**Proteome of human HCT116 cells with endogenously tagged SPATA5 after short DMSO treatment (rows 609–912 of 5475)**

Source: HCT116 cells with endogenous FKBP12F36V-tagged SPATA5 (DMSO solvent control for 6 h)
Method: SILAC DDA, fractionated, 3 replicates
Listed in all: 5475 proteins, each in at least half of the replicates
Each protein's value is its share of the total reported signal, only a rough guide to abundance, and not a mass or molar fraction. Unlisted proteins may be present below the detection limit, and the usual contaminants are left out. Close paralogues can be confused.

609. PSPC1 [Q8WXF1] [0.036%]
610. API5 [Q9BZZ5] [0.035%]
611. TMPO [P42166] [0.035%]
612. AKR1A1 [P14550] [0.035%]
613. CALU [O43852] [0.035%]
614. RRP1 [P56182] [0.035%]
615. UBR4 [Q5T4S7] [0.035%]
616. SON [P18583] [0.035%]
617. DIS3 [Q9Y2L1] [0.035%]
618. ADAR [P55265] [0.035%]
619. PAFAH1B3 [Q15102] [0.035%]
620. COX6C [P09669] [0.035%]
621. MRPS22 [P82650] [0.035%]
622. NOC3L [Q8WTT2] [0.035%]
623. RPS27 [P42677] [0.035%]
624. TBCA [O75347] [0.034%]
625. PITRM1 [Q5JRX3] [0.034%]
626. UBA6 [A0AVT1] [0.034%]
627. UBE2L3/UBE2L5 [P68036] [0.034%]
628. PSMD6 [Q15008] [0.034%]
629. FUBP1 [Q96AE4] [0.034%]
630. NACA [Q13765] [0.034%]
631. PRPF19 [Q9UMS4] [0.034%]
632. UPF1 [Q92900] [0.034%]
633. HK1 [P19367] [0.034%]
634. EIF3H [O15372] [0.034%]
635. EHD4 [Q9H223] [0.034%]
636. PMPCA [Q10713] [0.034%]
637. MYH10 [P35580] [0.034%]
638. RBM25 [P49756] [0.034%]
639. CCAR2 [Q8N163] [0.033%]
640. PDP1 [Q9P0J1] [0.033%]
641. IDH3B [O43837] [0.033%]
642. NDUFS3 [O75489] [0.033%]
643. HNRNPAB [Q99729] [0.033%]
644. SFXN1 [Q9H9B4] [0.033%]
645. EHD1 [Q9H4M9] [0.033%]
646. DKC1 [O60832] [0.033%]
647. SMC1A [Q14683] [0.033%]
648. RTN4 [Q9NQC3] [0.033%]
649. RTRAF [Q9Y224] [0.033%]
650. HDAC7 [Q8WUI4] [0.033%]
651. DDX42 [Q86XP3] [0.033%]
652. GRHPR [Q9UBQ7] [0.033%]
653. SUB1 [P53999] [0.033%]
654. NDUFS2 [O75306] [0.033%]
655. MYL12A/MYL12B [P19105] [0.033%]
656. CROCC [Q5TZA2] [0.033%]
657. PNN [Q9H307] [0.033%]
658. AIMP1 [Q12904] [0.032%]
659. TMX1 [Q9H3N1] [0.032%]
660. RPL9 [P32969] [0.032%]
661. EIF4H [Q15056] [0.032%]
662. ARF1/ARF3 [P84077] [0.032%]
663. SRSF6 [Q13247] [0.032%]
664. TMSB4X [P62328] [0.032%]
665. RPS23 [P62266] [0.032%]
666. FUBP3 [Q96I24] [0.032%]
667. BZW1 [Q7L1Q6] [0.032%]
668. PSMD12 [O00232] [0.032%]
669. MISP [Q8IVT2] [0.032%]
670. EIF2S2 [P20042] [0.032%]
671. NUP155 [O75694] [0.032%]
672. RPL35 [P42766] [0.032%]
673. DNAJA1 [P31689] [0.032%]
674. CDC42 [P60953] [0.032%]
675. TNPO1 [Q92973] [0.032%]
676. VPS35 [Q96QK1] [0.032%]
677. MAT2A [P31153] [0.031%]
678. CAPN2 [P17655] [0.031%]
679. NUDT4B [A0A024RBG1] [0.031%]
680. DnaJ homolog subfamily C member 14 (H0YHG0) [0.031%]
681. OTUB1 [Q96FW1] [0.031%]
682. SRSF3 [P84103] [0.031%]
683. DDOST [P39656] [0.031%]
684. AK4 [P27144] [0.031%]
685. ACO1 [P21399] [0.031%]
686. CRABP2 [P29373] [0.031%]
687. PGAM5 [Q96HS1] [0.031%]
688. CHCHD3 [Q9NX63] [0.031%]
689. FARSA [Q9Y285] [0.031%]
690. SRSF7 [Q16629] [0.031%]
691. DSG2 [Q14126] [0.031%]
692. PCK2 [Q16822] [0.031%]
693. RCC2 [Q9P258] [0.031%]
694. PSMD3 [O43242] [0.031%]
695. ERP29 [P30040] [0.031%]
696. ACSL5 [Q9ULC5] [0.031%]
697. ERH [P84090] [0.031%]
698. ATAD3A [Q9NVI7] [0.03%]
699. XRN2 [Q9H0D6] [0.03%]
700. TPM2 [A7XZE4] [0.03%]
701. SEPTIN11 [Q9NVA2] [0.03%]
702. SRP68 [Q9UHB9] [0.03%]
703. VAT1 [Q99536] [0.03%]
704. LUC7L2 [A0A0A6YYJ8] [0.03%]
705. HDLBP [Q00341] [0.03%]
706. DNAJB1 [P25685] [0.03%]
707. AK1 [P00568] [0.03%]
708. DNAJA2 [O60884] [0.03%]
709. DPP3 [Q9NY33] [0.03%]
710. FTH1 [P02794] [0.03%]
711. CAPN1 [P07384] [0.03%]
712. RRP1B [Q14684] [0.03%]
713. ELAC2 [Q9BQ52] [0.03%]
714. TES [Q9UGI8] [0.03%]
715. SFXN3 [Q9BWM7] [0.03%]
716. ELOC [Q15369] [0.03%]
717. HNRNPH3 [P31942] [0.03%]
718. ACO2 [Q99798] [0.03%]
719. OGDH [Q02218] [0.03%]
720. KPNA3 [O00505] [0.029%]
721. RANBP1 [P43487] [0.029%]
722. LYAR [Q9NX58] [0.029%]
723. LRBA [P50851] [0.029%]
724. RHOA [P61586] [0.029%]
725. DCTN2 [Q13561] [0.029%]
726. FUS [P35637] [0.029%]
727. ECHS1 [P30084] [0.029%]
728. SMC3 [Q9UQE7] [0.029%]
729. HINT1 [P49773] [0.029%]
730. ACSL3 [O95573] [0.029%]
731. RPL18A [Q02543] [0.029%]
732. GSN [P06396] [0.029%]
733. YBX1 [P67809] [0.029%]
734. PCMT1 [P22061] [0.029%]
735. PRMT5 [O14744] [0.029%]
736. ASMTL [O95671] [0.029%]
737. NSFL1C [Q9UNZ2] [0.029%]
738. MCM5 [P33992] [0.029%]
739. COX5B [P10606] [0.029%]
740. PDS5A [Q29RF7] [0.029%]
741. CCDC47 [Q96A33] [0.029%]
742. CDC5L [Q99459] [0.029%]
743. DDX47 [Q9H0S4] [0.029%]
744. PEDS1-UBE2V1 [I3L0A0] [0.029%]
745. NAA50 [Q9GZZ1] [0.029%]
746. GDF15 [Q99988] [0.029%]
747. CHORDC1 [Q9UHD1] [0.029%]
748. CKAP5 [Q14008] [0.029%]
749. ATP5F1D [P30049] [0.029%]
750. EPS8L2 [Q9H6S3] [0.029%]
751. UGDH [O60701] [0.028%]
752. PSMA4 [P25789] [0.028%]
753. TYMP [P19971] [0.028%]
754. SUCLG2 [Q96I99] [0.028%]
755. MAOB [P27338] [0.028%]
756. RPL38 [P63173] [0.028%]
757. SERPINB1 [P30740] [0.028%]
758. PUM3 [Q15397] [0.028%]
759. SMARCC1 [Q92922] [0.028%]
760. PSMB5 [P28074] [0.028%]
761. TBRG4 [Q969Z0] [0.028%]
762. GSPT1 [P15170] [0.028%]
763. CCAR1 [Q8IX12] [0.028%]
764. HPRT1 [P00492] [0.028%]
765. MAP2K2 [P36507] [0.028%]
766. TXNDC5 [Q8NBS9] [0.028%]
767. ACOT7 [O00154] [0.028%]
768. ALDH1B1 [P30837] [0.028%]
769. APEH [P13798] [0.028%]
770. UBAP2L [Q14157] [0.028%]
771. CAT [P04040] [0.028%]
772. SUCLG1 [P53597] [0.028%]
773. VASP [P50552] [0.028%]
774. PNP [P00491] [0.028%]
775. AP2A1 [O95782] [0.028%]
776. EIF3G [O75821] [0.028%]
777. EDC4 [Q6P2E9] [0.028%]
778. UBE2I [P63279] [0.027%]
779. KPNA2 [P52292] [0.027%]
780. CNDP2 [Q96KP4] [0.027%]
781. SEC23IP [Q9Y6Y8] [0.027%]
782. RNPEP [Q9H4A4] [0.027%]
783. EEF1A2 [Q05639] [0.027%]
784. AIMP2 [Q13155] [0.027%]
785. AGPS [O00116] [0.027%]
786. YBX3 [P16989] [0.027%]
787. U2SURP [O15042] [0.027%]
788. METAP1 [P53582] [0.027%]
789. ATP5PB [P24539] [0.027%]
790. NOMO2/NOMO3 [Q5JPE7] [0.027%]
791. PSMD5 [Q16401] [0.027%]
792. KRR1 [Q13601] [0.027%]
793. PLS1 [Q14651] [0.027%]
794. MTA2 [O94776] [0.027%]
795. MTDH [Q86UE4] [0.027%]
796. TRMT10C [Q7L0Y3] [0.027%]
797. RNH1 [P13489] [0.027%]
798. CAVIN1 [Q6NZI2] [0.027%]
799. ME2 [P23368] [0.027%]
800. EBNA1BP2 [Q99848] [0.027%]
801. RPL14 [P50914] [0.027%]
802. HNRNPUL2 [Q1KMD3] [0.027%]
803. NSF [P46459] [0.027%]
804. GPD2 [P43304] [0.027%]
805. NDUFV1 [P49821] [0.027%]
806. AIFM1 [O95831] [0.026%]
807. ESYT1 [Q9BSJ8] [0.026%]
808. EIF3E [P60228] [0.026%]
809. DDX54 [Q8TDD1] [0.026%]
810. TUBB8 [Q3ZCM7] [0.026%, detected in 2 of 3]
811. CAB39 [Q9Y376] [0.026%]
812. SART1 [O43290] [0.026%]
813. CAST [P20810] [0.026%]
814. NIBAN2 [Q96TA1] [0.026%]
815. CLTA [P09496] [0.026%]
816. NPLOC4 [Q8TAT6] [0.026%]
817. IPO7 [O95373] [0.026%]
818. TOMM40 [O96008] [0.026%]
819. EIF3M [Q7L2H7] [0.026%]
820. PDXK [O00764] [0.026%]
821. PFAS [O15067] [0.026%]
822. GET3 [O43681] [0.026%]
823. ANXA4 [P09525] [0.026%]
824. PTCD3 [Q96EY7] [0.026%]
825. CAPRIN1 [Q14444] [0.026%]
826. DEK [P35659] [0.026%]
827. PMPCB [O75439] [0.026%]
828. UTP14A [Q9BVJ6] [0.025%]
829. FAM3C [Q92520] [0.025%]
830. PRPF3 [O43395] [0.025%]
831. NDUFA8 [P51970] [0.025%]
832. SLIRP [Q9GZT3] [0.025%]
833. DDX18 [Q9NVP1] [0.025%]
834. SF3A3 [Q12874] [0.025%]
835. SART3 [Q15020] [0.025%]
836. SLC16A1 [P53985] [0.025%]
837. TBL3 [Q12788] [0.025%]
838. ACOT9 [Q9Y305] [0.025%]
839. IARS2 [Q9NSE4] [0.025%]
840. GEMIN5 [Q8TEQ6] [0.025%]
841. CDK11B [P21127] [0.025%]
842. ALDH7A1 [P49419] [0.025%]
843. CLPX [O76031] [0.025%]
844. PYGB [P11216] [0.025%]
845. CAPZB [B1AK88] [0.025%]
846. GLOD4 [Q9HC38] [0.025%]
847. CTSD [P07339] [0.025%]
848. GTF2F2 [P13984] [0.025%]
849. SRRM1 [Q8IYB3] [0.025%]
850. AP3D1 [O14617] [0.025%]
851. MYO18A [Q92614] [0.025%]
852. DDT/DDTL [P30046] [0.025%]
853. SLC16A3 [O15427] [0.025%]
854. BOP1 [Q14137] [0.025%]
855. RPL30 [P62888] [0.025%]
856. SF1 [Q15637] [0.024%]
857. COPB2 [P35606] [0.024%]
858. HNRNPUL1 [Q9BUJ2] [0.024%]
859. TOMM34 [Q15785] [0.024%]
860. GFPT1 [Q06210] [0.024%]
861. CYRIB [Q9NUQ9] [0.024%]
862. ATP5F1C [P36542] [0.024%]
863. EPB41L2 [O43491] [0.024%]
864. NOP16 [Q9Y3C1] [0.024%]
865. GOLGB1 [Q14789] [0.024%]
866. DBI [P07108] [0.024%]
867. DDX23 [Q9BUQ8] [0.024%]
868. PFKL [P17858] [0.024%]
869. ZNF207 [O43670] [0.024%]
870. MTCH2 [Q9Y6C9] [0.024%]
871. RCN1 [Q15293] [0.024%]
872. RPS26/RPS26P11 [P62854] [0.024%]
873. SEC31A [O94979] [0.024%]
874. RO60 [P10155] [0.024%]
875. UGGT1 [Q9NYU2] [0.024%]
876. PREP [P48147] [0.024%]
877. PES1 [O00541] [0.024%]
878. DAP3 [P51398] [0.023%]
879. GSS [P48637] [0.023%]
880. PAFAH1B2 [P68402] [0.023%]
881. TUBB6 [Q9BUF5] [0.023%]
882. PRMT1 [Q99873] [0.023%]
883. CTBP1 [Q13363] [0.023%]
884. TMOD3 [Q9NYL9] [0.023%]
885. ALDH3A2 [P51648] [0.023%]
886. CDV3 [Q9UKY7] [0.023%]
887. STAU1 [O95793] [0.023%]
888. CORO1C [Q9ULV4] [0.023%]
889. CYCS [P99999] [0.023%]
890. SHTN1 [A0MZ66] [0.023%]
891. RBM4 [Q9BWF3] [0.023%]
892. SOD1 [P00441] [0.023%]
893. SCRIB [Q14160] [0.023%]
894. PSME3 [P61289] [0.023%]
895. MRPS27 [Q92552] [0.023%]
896. ESYT2 [A0FGR8] [0.023%]
897. RPL22 [P35268] [0.023%]
898. ETF1 [P62495] [0.023%]
899. CA2 [P00918] [0.023%]
900. HEXB [P07686] [0.023%]
901. BAG6 [P46379] [0.023%]
902. NDUFV2 [P19404] [0.023%]
903. SLTM [Q9NWH9] [0.023%]
904. RAP1B/RAP1BL [P61224] [0.023%]
905. CALD1 [Q05682] [0.023%]
906. PDHA1 [P08559] [0.023%]
907. TPM4 [P67936] [0.023%]
908. RRS1 [Q15050] [0.023%]
909. IGF2BP2 [Q9Y6M1] [0.023%]
910. TRIP12 [A0A6Q8PGG9] [0.023%]
911. NUP98 [P52948] [0.023%]
912. UTP18 [Q9Y5J1] [0.023%]